Small molecules in strawberry jam

Strawberry jam was extracted with ethanol and profiled by reversed-phase liquid chromatography with tandem mass spectrometry in positive ion mode. Names come from matching fragmentation spectra against reference libraries, so the list is short and selective.

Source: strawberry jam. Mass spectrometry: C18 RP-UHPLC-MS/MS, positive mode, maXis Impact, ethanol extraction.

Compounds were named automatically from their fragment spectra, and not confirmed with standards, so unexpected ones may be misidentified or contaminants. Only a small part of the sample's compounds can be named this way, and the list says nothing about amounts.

Ellagic acid
Epicatechin
Euscaphic acid
Phenylalanine
Tetrahydroharman-3-carboxylic acid
Tryptophan

Ellagic acid and epicatechin are well-known strawberry polyphenols, and euscaphic acid is a triterpene acid found in Rosaceae fruits. Tetrahydroharman-3-carboxylic acid is a tetrahydro-beta-carboline that forms from tryptophan during fruit processing and is commonly reported in jams.